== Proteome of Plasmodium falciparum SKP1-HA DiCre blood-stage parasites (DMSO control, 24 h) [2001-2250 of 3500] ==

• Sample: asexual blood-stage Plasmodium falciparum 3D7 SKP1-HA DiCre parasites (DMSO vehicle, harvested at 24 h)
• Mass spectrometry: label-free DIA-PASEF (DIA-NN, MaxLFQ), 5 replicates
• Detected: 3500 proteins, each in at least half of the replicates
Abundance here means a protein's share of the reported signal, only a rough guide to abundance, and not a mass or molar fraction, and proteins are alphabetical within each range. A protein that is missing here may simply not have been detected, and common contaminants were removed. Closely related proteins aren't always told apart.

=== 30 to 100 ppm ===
• A0A143ZXM2
• ATG11 Putative autophagy-related protein 11 [Q8I659]
• CS Chorismate synthase [C6KT66]
• CyRPA Cysteine-rich protective antigen [Q8IFM8]
• FVRT1 Divalent metal transporter 1 [Q8I3M7]
• GPI8 GPI-anchor transamidase [Q8II76]
• MAL13P1.96 Structural maintenance of chromosomes protein 2 [Q8IED2]
• MED6 Mediator of RNA polymerase II transcription subunit 6 [Q8IKE0]
• PF14_0013 Uncharacterized J domain-containing protein PF3D7_1401100 [Q8IM77]
• PF3D7_0103300 RING-type domain-containing protein [B9ZSI0]
• PF3D7_0104100 Putative iron transporter [Q8I299]
• PF3D7_0105800 Cyclin-dependent kinases regulatory subunit [Q8I283]
• PF3D7_0107400 ATP synthase-associated protein, putative [Q8I267]
• PF3D7_0109950 Uncharacterized protein [A0A143ZXB9]
• PF3D7_0204900 2-methoxy-6-polyprenyl-1,4-benzoquinol methylase, mitochondrial [O96145]
• PF3D7_0208100.1 C2 domain-containing protein [O96168]
• PF3D7_0209100 Patatin-like phospholipase, putative [O96176]
• PF3D7_0301300 Epoxide hydrolase 1 [Q9Y013]
• PF3D7_0306700 ER membrane protein complex subunit 5, putative [Q9NLB0]
• PF3D7_0313800 Uncharacterized protein [C0H472]
• PF3D7_0314400 Serine/threonine-protein phosphatase [O97259]
• PF3D7_0315600 Zinc finger protein, putative [O97271]
• PF3D7_0317500 Kinesin-5 [O77382]
• PF3D7_0319200 CCR4 domain-containing protein 4, putative [O77366]
• PF3D7_0321600 ATP-dependent RNA helicase DDX42, putative [O97290]
• PF3D7_0324800 Rifin [O97311]
• PF3D7_0403600 Uncharacterized protein [C0H488]
• PF3D7_0405100 Protein transport protein Sec24B, putative [C0H489]
• PF3D7_0407300 Transcription factor, putative [Q9U0L3]
• PF3D7_0409200 DDB1- and CUL4-associated factor 13 [Q9U0J4]
• PF3D7_0410300 Protein phosphatase PPM1, putative [Q9U0I5]
• PF3D7_0410400 Exosome complex component RRP4 [Q9U0I4]
• PF3D7_0414900 Armadillo-domain containing rhoptry protein [C0H4A5]
• PF3D7_0416700 CDGSH iron-sulfur domain-containing protein, putative [C0H4A8]
• PF3D7_0417800 Cyclin-dependent kinase 2 homolog [Q8I1Q9]
• PF3D7_0418300 Uncharacterized protein [Q8I1Q4]
• PF3D7_0422300 Tubulin alpha chain [Q8IFP3]
• PF3D7_0423200 BSD-domain protein, putative [Q8IFN4]
• PF3D7_0424200 Reticulocyte binding protein homologue 4 [C0H496]
• PF3D7_0503200 ATPase AAA-type core domain-containing protein [Q8I469]
• PF3D7_0504800 Uncharacterized protein [C0H4C4]
• PF3D7_0505600 BCNT-C domain-containing protein [Q8I446]
• PF3D7_0506000 Uncharacterized protein [Q8I442]
• PF3D7_0509100 Structural maintenance of chromosomes protein 4 [Q8I413]
• PF3D7_0510200 peptidylprolyl isomerase [Q8I402]
• PF3D7_0510400 PDCD2 domain-containing protein, putative [Q8I400]
• PF3D7_0512900 AKAP-like protein [Q8I3X8]
• PF3D7_0514200 Uncharacterized protein [Q8I3W5]
• PF3D7_0514600 Ribose-5-phosphate isomerase [Q8I3W2]
• PF3D7_0516000 RAP protein, putative [Q8I3U8]
• PF3D7_0516400 Phosducin-like protein 1, putative [Q8I3U4]
• PF3D7_0522200 Transcription initiation factor TFIID subunit 10, putative [Q8I3P1]
• PF3D7_0523300 Cytochrome c oxidase subunit ApiCOX18, putative [Q8I3N1]
• PF3D7_0524500 Uncharacterized protein [Q8I3M0]
• PF3D7_0526100 Uncharacterized protein [Q8I3K4]
• PF3D7_0526200.2 ADP-ribosylation factor GTPase-activating protein, putative [A0A143ZVA6]
• PF3D7_0529300 Apicoplast TIC22 protein [Q8I3H4]
• PF3D7_0529800 Uncharacterized protein [Q8I3H0]
• PF3D7_0607400 G-protein associated signal transduction protein, putative [C6KSS2]
• PF3D7_0609800 Palmitoyltransferase [C6KSU5]
• PF3D7_0611000 SNARE associated Golgi protein, putative [C6KSV5]
• PF3D7_0611300 ATP synthase-associated protein, putative [C6KSV8]
• PF3D7_0611600 Basal complex transmembrane protein 1 [C6KSW1]
• PF3D7_0613800 AP2 domain transcription factor, putative [C6KSY0]
• PF3D7_0613900 Myosin E, putative [C6KSY1]
• PF3D7_0615000 Uncharacterized protein [C6KSZ1]
• PF3D7_0618500 L-lactate dehydrogenase [C6KT25]
• PF3D7_0618600 Rhomboid-like protease [C6KT26]
• PF3D7_0623900 Ribonuclease [C6KT75]
• PF3D7_0624200 SURP motif domain-containing protein [C6KT78]
• PF3D7_0625700 Uncharacterized protein [C6KT93]
• PF3D7_0626400 CRAL/TRIO domain-containing protein, putative [C6KTA0]
• PF3D7_0627100 Ankyrin-repeat protein, putative [C6KTA7]
• PF3D7_0628000 6-pyruvoyltetrahydropterin synthase [C6KTB6]
• PF3D7_0629600 RNA-binding protein, putative [C6KTD1]
• PF3D7_0703100 Cytosolic iron-sulfur assembly component 2, putative [Q8IC39]
• PF3D7_0704000 Uncharacterized protein [C0H4K3]
• PF3D7_0705300 Origin recognition complex subunit 2 [Q8IC17]
• PF3D7_0706100 Uncharacterized protein [A0A143ZXJ2]
• PF3D7_0709500 Uncharacterized protein [Q8IBZ4]
• PF3D7_0709600 Ribonucleases P/MRP protein subunit POP1, putative [C0H4M3]
• PF3D7_0711100 Uncharacterized protein [Q8IBX9]
• PF3D7_0711400 Histone deacetylase complex subunit SAP18, putative [Q8IBX6]
• PF3D7_0713400 GPCR-like receptor SR25 [Q8IBW3]
• PF3D7_0716200 PDCD2 domain-containing protein, putative [Q8IBT8]
• PF3D7_0717300 Transcription initiation factor IIE subunit alpha, putative [C0H4N3]
• PF3D7_0719400 Uncharacterized protein [Q8IBQ8]
• PF3D7_0722100 Protein pelota homolog [Q8I6Z3]
• PF3D7_0723600 Proteasome assembly chaperone 4, putative [Q8IBL7]
• PF3D7_0724400 Mitochondrial import inner membrane translocase subunit TIM14, putative [Q8IBK8]
• PF3D7_0725100 Uncharacterized protein [Q8IBK0]
• PF3D7_0802800 Serine/threonine-protein phosphatase [Q8IAM8]
• PF3D7_0804000 Splicing factor Cactin [Q8IAN8]
• PF3D7_0804600 tRNA pseudouridine synthase, putative [C0H4R3]
• PF3D7_0805700 non-specific serine/threonine protein kinase [C0H4R8]
• PF3D7_0809900 JmjC domain-containing protein, putative [Q8IAT4]
• PF3D7_0812000 Uncharacterized protein [Q8IAV5]
• PF3D7_0813600 Translation initiation factor SUI1, putative [Q8IAX2]
• PF3D7_0814300 AAA family ATPase, putative [Q8IAX9]
• PF3D7_0816100 Phosphopantothenoylcysteine decarboxylase, putative [Q8IAZ8]
• PF3D7_0821200 Uncharacterized protein [Q8IB46]
• PF3D7_0825400 ATP synthase-associated protein, putative [C0H4X8]
• PF3D7_0831000 Plasmodium RESA N-terminal domain-containing protein [Q8IBD6]
• PF3D7_0831100 Surface-associated interspersed protein 8.1 (SURFIN 8.1) [C0H4Z4]
• PF3D7_0905000 Thioredoxin-like protein [Q8I399]
• PF3D7_0906200 Uncharacterized protein [Q8I387]
• PF3D7_0907200 GTPase-activating protein, putative [Q8I379]
• PF3D7_0908600 Putative tRNA (cytidine(32)/guanosine(34)-2'-O)-methyltransferase [Q8I365]
• PF3D7_0912100 Zinc finger protein, putative [Q8I331]
• PF3D7_0913300 NAD(+) kinase [Q8I319]
• PF3D7_0914000 Pseudouridylate synthase, putative [Q8I312]
• PF3D7_0915100 SUMO-conjugating enzyme UBC9 [Q8I301]
• PF3D7_0915600 Uncharacterized protein [Q8I2Z6]
• PF3D7_0915700 Cytochrome c oxidase subunit ApiCOX30, putative [Q8I2Z5]
• PF3D7_0921600 Tetratricopeptide repeat protein, putative [Q8I2T7]
• PF3D7_0922700 Pre-mRNA-splicing factor 18 [Q8I2S9]
• PF3D7_0924300 Thiamine pyrophosphokinase [C0H556]
• PF3D7_0927600 RNA-binding protein, putative [Q8I2N3]
• PF3D7_0927800 Cytochrome c oxidase subunit 5B, putative [Q8I2N1]
• PF3D7_0928500 Ribosomal RNA-processing protein 14/surfeit locus protein 6 C-terminal domain-containing protein [Q8I2M4]
• PF3D7_0930400.2 Zinc finger protein, putative [A0A143ZVC5]
• PF3D7_0931000 Elongation factor Tu, putative [Q8I2K5]
• PF3D7_0933500 Gamma-tubulin complex component, putative [Q8I2I3]
• PF3D7_0936300 Ring-exported protein 3 [Q8I2F7]
• PF3D7_1002200 Tryptophan-rich antigen 3 [Q8IK14]
• PF3D7_1003100 Uncharacterized protein [C6S3C0]
• PF3D7_1003300 N-terminal acetyltransferase A complex catalytic subunit ARD1, putative [Q8IK04]
• PF3D7_1005600 DnaJ protein, putative [C6S3C2]
• PF3D7_1008000 histone deacetylase [Q8IJW3]
• PF3D7_1014300 SPRY domain-containing protein, putative [Q8IJQ2]
• PF3D7_1016700 Plasmodium RESA N-terminal domain-containing protein [Q8IJN1]
• PF3D7_1021100 Uncharacterized protein [Q8IJJ2]
• PF3D7_1028700 Merozoite TRAP-like protein [Q8IJB7]
• PF3D7_1032700 Uncharacterized protein [Q8IJ80]
• PF3D7_1033500 WD repeat-containing protein 70, putative [Q8IJ73]
• PF3D7_1036700 Phosducin-like protein 2, putative [A0A143ZZR4]
• PF3D7_1038800 RESA-like protein with PHIST and DnaJ domains [Q8IJ23]
• PF3D7_1112400 CST complex subunit STN1 [Q8IIN9]
• PF3D7_1117500 Tyrosine--tRNA ligase [Q8IIJ2]
• PF3D7_1119900 Protein transport protein SEC16, putative [Q8IIG8]
• PF3D7_1121000 Palmitoyltransferase [Q8IIF7]
• PF3D7_1122200 JmjC domain-containing protein, putative [Q8IIE4]
• PF3D7_1122500 Uncharacterized protein [Q8IIE1]
• PF3D7_1123100 Calcium-dependent protein kinase 7 [Q8IID2]
• PF3D7_1123800 Structural maintenance of chromosomes protein 5 [Q8IIC5]
• PF3D7_1125600 Uncharacterized protein [C6S3G9]
• PF3D7_1127400 Uncharacterized protein [Q8II89]
• PF3D7_1132400 Uncharacterized protein [Q8II41]
• PF3D7_1132600 Pre-mRNA-splicing factor 38 [Q8II38]
• PF3D7_1135000.1 PQ-loop repeat-containing protein [Q8II14]
• PF3D7_1139200 VPS9 domain-containing protein, putative [Q8IHX3]
• PF3D7_1141600 Dolichol-phosphate mannosyltransferase subunit 1 [Q8IHU9]
• PF3D7_1143800 Oocyst capsule protein Cap93, putative [Q8IHS7]
• PF3D7_1147900 Peroxisome assembly protein 22, putative [Q8IHP2]
• PF3D7_1202800 DNA/RNA-binding protein, putative [Q8I617]
• PF3D7_1203100 Uncharacterized protein [Q8I614]
• PF3D7_1205500 E3 ubiquitin-protein ligase CHFR [Q8I5Z0]
• PF3D7_1209700 Transmembrane protein [Q8I5V2]
• PF3D7_1211600 Lysine-specific histone demethylase 1, putative [Q8I5T5]
• PF3D7_1213600 Dynein light chain [Q8I5R9]
• PF3D7_1216500 Male development gene 1 [Q8I5P2]
• PF3D7_1217500 Uncharacterized protein [Q8I5N3]
• PF3D7_1225300 PIN domain-containing protein [Q8I5G4]
• PF3D7_1228400 Uncharacterized protein [Q8I5D4]
• PF3D7_1230900 non-specific serine/threonine protein kinase [A0A144A2N6]
• PF3D7_1234300 DNA polymerase II subunit 2 [Q8I579]
• PF3D7_1240000 3-hydroxyisobutyryl-CoA hydrolase [Q8I523]
• PF3D7_1244200 General transcription factor IIH subunit 4 [Q8I4Y8]
• PF3D7_1245800 Epsin-like protein, putative [Q8I4X4]
• PF3D7_1246300 Clathrin adaptor domain-containing protein, putative [Q8I4W9]
• PF3D7_1250000 rRNA-processing protein FCF2, putative [Q8I4T4]
• PF3D7_1250600 Translation initiation factor eIF2B subunit beta [Q8I4S8]
• PF3D7_1250700 Transcription initiation factor IIA subunit 2, putative [Q8I4S7]
• PF3D7_1250800 DNA repair protein rhp16, putative [Q8I4S6]
• PF3D7_1251200 Coronin [Q8I4S2]
• PF3D7_1252600 Esterase, putative [Q8I4R0]
• PF3D7_1303800 PI3K/PI4K catalytic domain-containing protein [Q8IES7]
• PF3D7_1304000 Condensin complex subunit 2 [C0H598]
• PF3D7_1305400 AAR2 protein, putative [Q8IER1]
• PF3D7_1307300 ATP-dependent RNA helicase [Q8IEP2]
• PF3D7_1307700 TOM1-like protein, putative [Q8IEN8]
• PF3D7_1308100 CCAAT-binding transcription factor, putative [Q8IEN4]
• PF3D7_1310000 ATP synthase subunit O, mitochondrial, putative [Q8IEL5]
• PF3D7_1310200 Uncharacterized protein [C0H5A9]
• PF3D7_1310300 Zinc finger protein, putative [Q8IEL2]
• PF3D7_1312800 Uncharacterized protein [Q8IEJ4]
• PF3D7_1314000 Uncharacterized protein [Q8IEH4]
• PF3D7_1314900 General transcription factor IIH subunit [Q8IEG6]
• PF3D7_1315300 Uncharacterized protein [Q8IEG2]
• PF3D7_1321900 Uncharacterized protein [Q8IE97]
• PF3D7_1324200 Micro-fibrillar-associated protein, putative [Q8IE75]
• PF3D7_1326800 Syntaxin, Qa-SNARE family [C0H5E1]
• PF3D7_1327700 Regulator of nonsense transcripts 3B, putative [A0A5K1K8T6]
• PF3D7_1332400 Nucleotidyltransferase, putative [A0A5K1K8X2]
• PF3D7_1336000 Uncharacterized protein [Q8IDX1]
• PF3D7_1337000 Mitochondrial intermediate peptidase, putative [A0A5K1K885]
• PF3D7_1344300 Zinc finger protein, putative [C0H5H1]
• PF3D7_1345400 Uncharacterized protein [A0A5K1K9F6]
• PF3D7_1349300 Tyrosine kinase-like protein [Q8IDK6]
• PF3D7_1349500 Uncharacterized protein [A0A5K1K9F8]
• PF3D7_1350500 OTU domain-containing protein [A0A5K1K8S2]
• PF3D7_1353400 Ran-binding protein, putative [Q8IDG6]
• PF3D7_1357400 DUF4211 domain-containing protein [A0A5K1K8N6]
• PF3D7_1357500 DNA helicase, putative [Q8IDD0]
• PF3D7_1358000 Patatin-like phospholipase, putative [A0A5K1K9G0]
• PF3D7_1359900 Uncharacterized protein [A0A5K1K916]
• PF3D7_1360000 ATP synthase-associated protein, putative [A0A5K1K943]
• PF3D7_1362000 Cytochrome c oxidase subunit ApiCOX24, putative [A0A5K1K922]
• PF3D7_1363100 Uncharacterized protein [A0A5K1K9B5]
• PF3D7_1363600 Uncharacterized protein [A0A5K1K954]
• PF3D7_1401300 Epoxide hydrolase 2 [Q8IM75]
• PF3D7_1402000 Exopolyphosphatase [Q8IM69]
• PF3D7_1403700 Translocation associated membrane protein, putative [Q8IM57]
• PF3D7_1405100 GTPase-activating protein, putative [Q8IM43]
• PF3D7_1405200 Trafficking protein particle complex subunit [Q8IM42]
• PF3D7_1406600 ATP-dependent Clp protease regulatory subunit ClpC [Q8IM28]
• PF3D7_1410300 WD repeat-containing protein, putative [Q8ILZ2]
• PF3D7_1412000 P1/s1 nuclease, putative [Q8ILX4]
• PF3D7_1414600 mRNA guanylyltransferase [Q8I720]
• PF3D7_1417700 DEK-C domain-containing protein [Q8ILR8]
• PF3D7_1417900 ATP synthase-associated protein, putative [C6S3H7]
• PF3D7_1418900 ATP-dependent RNA helicase [C6S3H8]
• PF3D7_1421400 DNA-directed RNA polymerase III subunit RPC6 [A0A144A2J0]
• PF3D7_1422300 DnaJ protein, putative [C6S3I0]
• PF3D7_1423200 Peptidyl-prolyl cis-trans isomerase [Q8ILM0]
• PF3D7_1425200 Enoyl-CoA hydratase, putative [Q8ILL1]
• PF3D7_1428000 Uncharacterized protein [Q8ILI5]
• PF3D7_1430100 Serine/threonine-protein phosphatase 2A activator [Q8ILG3]
• PF3D7_1430300 diphosphoinositol-pentakisphosphate 1-kinase [Q8ILG1]
• PF3D7_1431100 PhIL1 interacting protein PIP2 [Q8ILF4]
• PF3D7_1439300 Sad1/UNC domain-containing protein, putative [Q8IL76]
• PF3D7_1439600 Cytochrome c oxidase subunit ApiCOX26, putative [Q8IL73]
• PF3D7_1441100 KS1 protein [Q8IL59]
• PF3D7_1443700 Dephospho-CoA kinase, putative [Q8IL34]
• PF3D7_1451000 Uncharacterized protein [Q8IKW6]
• PF3D7_1451700 Calcineurin subunit B [Q8IKV9]
• PF3D7_1457500 Vacuolar protein sorting-associated protein 4 [Q8IKQ5]
• PF3D7_1458700 Exonuclease V, mitochondrial, putative [Q8IKP4]
• PF3D7_1463000 Mediator of RNA polymerase II transcription subunit 20, putative [Q8IKK5]
• PF3D7_1464200 Zinc finger protein, putative [Q8IKJ5]
• PF3D7_1467900 Rab GTPase activator, putative [Q8IKF8]
• PF3D7_1470800 Chloroquine resistance marker protein [Q8IKD0]
• PF3D7_1472100 Protein YIPF [Q8IKB7]
• PF3D7_1472700 DNA-directed RNA polymerase, alpha subunit, putative [Q8IKB1]
• PF3D7_1477200 Uncharacterized protein [A0A144A5J7]
• PF3D7_1477500 Plasmodium RESA N-terminal domain-containing protein [Q8IK60]
• PFE0100w RING finger protein PFE0100w [Q8I480]
• Q8IJ32
• SET1 Putative histone-lysine N-methyltransferase 1 [C6KTD2]
• TRX3 Thioredoxin 3 [Q4VWQ3]